## TMK3 – Receptor-like kinase TMK3 in Arabidopsis thaliana [Q9SIT1]

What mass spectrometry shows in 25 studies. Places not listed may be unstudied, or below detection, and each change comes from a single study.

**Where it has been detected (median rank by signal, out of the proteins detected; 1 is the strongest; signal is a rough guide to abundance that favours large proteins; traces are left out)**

- cell suspension culture; no. 1400 of 4800 (1 study)
- cultured cells; no. 1300 of 3500 (3 studies, 1200 to 2500)
- whole plant; no. 2000 of 7700 (2 studies, 1500 to 2500)
- seed; no. 2600 of 7800 (1 study)
- leaf; no. 2100 of 4300 (1 study)
- shoot; no. 2400 of 5200 (2 studies, 2000 to 2700)
- leaf epidermis; no. 2100 of 3700 (1 study)
- seedling; no. 2800 of 6000 (4 studies, 1900 to 3800)
- rosette; no. 2600 of 4600 (2 studies, 2100 to 3100)
- root; no. 3300 of 6200 (4 studies, 960 to 4100)

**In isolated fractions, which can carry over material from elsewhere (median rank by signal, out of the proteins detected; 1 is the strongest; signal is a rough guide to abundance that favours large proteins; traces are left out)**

- cultured cells, clathrin-coated vesicles; no. 20 of 3400 (1 study)
- leaf, apoplastic fluid; no. 200 of 1300 (1 study)
- root, plasma membrane; no. 660 of 4800 (1 study)
- seed, polysomes; no. 1200 of 5300 (1 study)

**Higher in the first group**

- seeds of Arabidopsis thaliana accession Cvi-0 vs seeds of Arabidopsis thaliana accession Col-0; Cvi-0 vs Col-0, imbibed seeds, monosomal fraction: 2.3x (n=3)
- seeds of Arabidopsis thaliana accession Cvi-0 vs seeds of Arabidopsis thaliana accession Col-0; Cvi-0 vs Col-0, imbibed seeds, polysomal fraction: 2x (n=3)

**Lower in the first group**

- dry seeds of Arabidopsis thaliana; YFP-AFP2 overexpression vs dwa1 dwa2 double mutant, both in dwa1 dwa2 background: 3.8x (n=3)
- seeds of Arabidopsis thaliana accession Col-0; imbibed (48 h) vs freshly harvested seeds, polysomal fraction: 3.9x (n=3)
- seeds of Arabidopsis thaliana accession Cvi-0; imbibed (48 h) vs after-ripened seeds, monosomal fraction: 1.7x (n=3)
- Arabidopsis thaliana plants; carbon starvation vs control with carbon, in atg5 knockout: 1.6x (n=4)
- Arabidopsis thaliana plants; carbon starvation vs control with carbon, in atg7 knockout: 4.3x (n=4)
- Arabidopsis thaliana plants; carbon starvation vs control with carbon, in atg8 nine-gene mutant: 2.8x (n=4)

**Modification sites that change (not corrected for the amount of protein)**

- K601 ubiquitination (K-ε-GG) (Q9SIT1): 10-day-old Arabidopsis thaliana seedlings; dexamethasone (10 µM, 6 h, VND7 induction) vs mock, in VND7-VP16-GR line: 2.4x lower (n=4)
- K623 ubiquitination (K-ε-GG) (Q9SIT1): 10-day-old Arabidopsis thaliana seedlings; dexamethasone (10 µM, 6 h, VND7 induction) vs mock, in VND7-VP16-GR line: 2.5x lower (n=4)
- K637 ubiquitination (K-ε-GG) (Q9SIT1): 10-day-old Arabidopsis thaliana seedlings; dexamethasone (10 µM, 6 h, VND7 induction) vs mock, in VND7-VP16-GR line: 1.8x lower (n=4)
- K681 ubiquitination (K-ε-GG) (Q9SIT1): 10-day-old Arabidopsis thaliana seedlings; dexamethasone (10 µM, 6 h, VND7 induction) vs mock, in VND7-VP16-GR line: 1.7x lower (n=4)
- K812 ubiquitination (K-ε-GG) (Q9SIT1): 10-day-old Arabidopsis thaliana seedlings; dexamethasone (10 µM, 6 h, VND7 induction) vs mock, in VND7-VP16-GR line: 3x lower (n=4)
- S517 and/or S519 and/or S520 phosphorylation (Q9SIT1): Arabidopsis thaliana suspension cell cultures; phosphate vs phosphate-starved: 4.1x higher (n=4)
- S517 and/or S519 and/or S520 phosphorylation (Q9SIT1): Arabidopsis thaliana suspension cell cultures; phosphite vs phosphate-starved: 8.2x higher (n=3)